# dhs-3, Protein dhs-3 in Caenorhabditis elegans

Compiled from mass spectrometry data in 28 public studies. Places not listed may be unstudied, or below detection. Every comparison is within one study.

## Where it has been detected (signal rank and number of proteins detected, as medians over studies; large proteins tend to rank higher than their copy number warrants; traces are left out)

intestine | no. 360 of 2100 (1 study)
dauer larva | no. 600 of 3100 (1 study)
whole animal | no. 850 of 4700 (4 studies, 180 to 2000)
young adult | no. 880 of 4900 (3 studies, 730 to 1100)
gravid adult | no. 760 of 3400 (1 study)
whole organism | no. 880 of 4500 (5 studies, 660 to 1800)
L4 larva | no. 830 of 3800 (2 studies, 710 to 950)
whole body | no. 1100 of 5100 (7 studies, 430 to 1600)
larva | no. 870 of 3300 (1 study)
adult worm | no. 1100 of 2100 (1 study)
gonad | no. 1300 of 2500 (1 study)

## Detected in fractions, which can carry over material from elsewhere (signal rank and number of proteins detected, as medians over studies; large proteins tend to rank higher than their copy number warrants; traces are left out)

L4 larva, mitochondria | no. 340 of 5900 (1 study)
whole-animal lysate, insoluble fraction | no. 320 of 2700 (1 study)
whole-animal lysate, soluble fraction | no. 640 of 4000 (1 study)
whole animal, insoluble fraction | no. 950 of 3900 (1 study)

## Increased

adult day 10 vs adult day 1, in single whole adult Caenorhabditis elegans worms: 1.7-fold (n=10)
adult day 5 vs adult day 1, in single whole adult Caenorhabditis elegans worms: 2.1-fold (n=11)
mobility class C vs mobility class A, in single whole aged Caenorhabditis elegans worms: 1.5-fold (n=10)
mobility class C vs mobility class B, in single whole aged Caenorhabditis elegans worms: 1.9-fold (n=10)
daf-2(e1370) vs wild type, both at day 15 of adulthood, in whole adult C. elegans worms: 1.6-fold (n=4)

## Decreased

L3 larvae (exiting dauer) vs dauer larvae, in whole daf-2(e1370) mutant Caenorhabditis elegans larvae: 2.2-fold (n=3)
day 6 vs day 0, wild type, in insoluble protein aggregates from Caenorhabditis elegans: 1.7-fold (n=3)
added Sip1 vs no added chaperone, in soluble fraction of lysate from non-synchronized hsp-17 deletion Caenorhabditis elegans heated at 37 °C: 1.5-fold (n=4)
tif-1A RNAi vs control RNAi at adult day 12, in whole adult Caenorhabditis elegans worms fed E. coli HT115: 1.8-fold (n=5)
ncl-1 RNAi vs control RNAi at adult day 12, in whole adult Caenorhabditis elegans worms fed E. coli HT115: 1.6-fold (n=5)
200 µg/mL silica nanoparticles vs water mock control, in whole 4-day-old adult Caenorhabditis elegans EG1285 unc-47p::GFP GABAergic reporter worms: 3-fold (n=6)

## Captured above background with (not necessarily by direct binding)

SUTU-7::TurboID pull-down vs SEC-61.B TurboID control, in streptavidin pull-downs of biotinylated proteins from whole L4/young adult Caenorhabditis elegans MP3 strain: 4-fold (n=3)
SUTU-7::TurboID pull-down in maco-1 mutant vs SEC-61.B TurboID control, in streptavidin pull-downs of biotinylated proteins from whole L4/young adult Caenorhabditis elegans MP3 strain: 4.4-fold (n=3)

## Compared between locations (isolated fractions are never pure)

gonad vs intestine, single-worm tissue, in Caenorhabditis elegans: 12-fold lower (n=6)
gonad vs intestine, tissue pooled from five worms, in Caenorhabditis elegans: 41-fold lower (n=4)
gonad vs intestine, in Caenorhabditis elegans: 53-fold lower (n=3)